Sus scrofa GSTK1 (Glutathione S-transferase kappa)

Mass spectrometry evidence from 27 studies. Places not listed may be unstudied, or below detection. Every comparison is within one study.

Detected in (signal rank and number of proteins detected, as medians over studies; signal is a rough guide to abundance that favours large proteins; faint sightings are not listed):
* liver | no. 290 of 3700 (2 studies, 270 to 300)
* sperm | no. 370 of 1700 (1 study)
* heart left ventricle | no. 510 of 2400 (2 studies, 460 to 560)
* heart | no. 560 of 2400 (1 study)
* duodenum | no. 690 of 3500 (1 study)
* anterior pituitary cells | no. 1000 of 6400 (1 study)
* granulosa cells | no. 840 of 3700 (2 studies, 540 to 1100)
* pancreas | no. 1200 of 6500 (2 studies, 900 to 1500)
* jejunum | no. 550 of 1300 (1 study)
* sperm | no. 600 of 1500 (2 studies, 560 to 660)
* jejunum | no. 1200 of 3500 (1 study)
* lung | no. 1400 of 4600 (1 study)
* skeletal muscle | no. 1200 of 3000 (1 study)
* longissimus dorsi muscle | no. 1600 of 5100 (1 study)
* stomach pylorus | no. 1300 of 3000 (1 study)
* endometrium | no. 1900 of 5100 (1 study)
* lung | no. 1700 of 4200 (2 studies, 1500 to 1800)
* ileum | no. 1600 of 3300 (1 study)
* pancreatic ductal organoids | no. 2600 of 8300 (1 study)
* distal colon | no. 1700 of 3200 (1 study)
* kidney | no. 1700 of 3300 (1 study)
* lung upper lobe | no. 2000 of 2900 (1 study)
* lung lower lobe | no. 2200 of 3200 (1 study)
* proximal colon | no. 2300 of 3500 (1 study)
* caudate nucleus | no. 3000 of 5100 (1 study)
* cerebral cortex | no. 3100 of 4600 (1 study)

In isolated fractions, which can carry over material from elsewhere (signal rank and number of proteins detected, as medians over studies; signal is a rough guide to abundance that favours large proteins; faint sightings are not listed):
* liver, cytosol | no. 150 of 1300 (1 study)
* liver, microsomes | no. 290 of 1800 (1 study)
* liver, microsomes | no. 380 of 1600 (1 study)

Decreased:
* PEDV infection vs uninfected control, in jejunum of 7-day-old piglets: 3.4x (n=7)
* 6 months vs 0 months old, small-body Lijiang pigs, in longissimus dorsi muscle of small-body Lijiang pigs: 1.8x (n=3)
* Duchenne muscular dystrophy model (DMD exon 52 deletion) vs wild type, in skeletal muscle (tibialis cranialis) of 3.5-month-old pigs: 2.1x (n=3)

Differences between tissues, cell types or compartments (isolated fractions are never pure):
* jejunum vs proximal colon, in gastrointestinal mucus of adult pig: 1.6x higher (n=3)